Title: Mus musculus Rasl11b, Ras-like protein family member 11B [Q922H7]

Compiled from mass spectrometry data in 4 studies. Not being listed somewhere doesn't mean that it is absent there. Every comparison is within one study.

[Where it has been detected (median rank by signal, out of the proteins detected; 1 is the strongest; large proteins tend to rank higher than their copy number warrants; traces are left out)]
kidney glomerulus — #2400 of 8800 (1 study)

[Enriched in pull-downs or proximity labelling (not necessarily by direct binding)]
PSD95 intrabody-TurboID vs control TurboID, wild-type mice, 1 month — biotinylated proteins captured from hippocampal CA1 pyramidal neurons of mice — 4.1x (n=4)
PSD95 intrabody-TurboID vs control TurboID, AppNL-G-F mice, 6 months — biotinylated proteins captured from hippocampal CA1 pyramidal neurons of mice — 2.9x (n=4)
PSD95-TurboID in stratum oriens vs control TurboID — biotinylated proteins captured from hippocampal CA1 of mice — 5.3x (n=4)
PSD95-TurboID in stratum radiatum vs control TurboID — biotinylated proteins captured from hippocampal CA1 of mice — 5.4x (n=4)
PSD95 intrabody-TurboID vs control TurboID — biotinylated proteins captured from hippocampal CA1 pyramidal neurons of mice — 3x (n=4)

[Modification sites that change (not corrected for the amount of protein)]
S208 phosphorylation (Q922H7): pilocarpine-induced status epilepticus vs mock treatment, both 24 h after, diazepam given to both — hippocampus of adult male C57BL/6N mice — 2.2x higher (n=4)
T209 phosphorylation (Q922H7): high KCl (56 mM, 5 min) vs low KCl (5.6 mM, 5 min) — cultured hippocampal neurons from mouse embryos (DIV21) — 2.4x lower (n=4)
T209 phosphorylation (Q922H7): pilocarpine-induced status epilepticus vs mock treatment, both 24 h after, diazepam given to both — hippocampus of adult male C57BL/6N mice — 2.2x higher (n=4)